Serine/threonine-protein kinase StkP (stkP), Streptococcus pneumoniae

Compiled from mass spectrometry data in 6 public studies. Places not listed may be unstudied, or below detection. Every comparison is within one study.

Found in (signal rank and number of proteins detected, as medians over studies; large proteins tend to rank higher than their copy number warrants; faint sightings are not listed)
cultured cells  no. 280 of 1100 (4 studies, 200 to 380)

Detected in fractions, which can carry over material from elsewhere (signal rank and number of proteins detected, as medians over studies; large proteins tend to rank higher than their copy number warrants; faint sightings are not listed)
cultured cells, extracellular vesicles  no. 43 of 660 (1 study)

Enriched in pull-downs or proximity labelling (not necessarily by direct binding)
GpsB-FLAG pull-down vs untagged wild-type mock pull-down, in anti-FLAG pull-downs from formaldehyde-crosslinked Streptococcus pneumoniae D39 cells grown in BHI medium: 110x (n=3)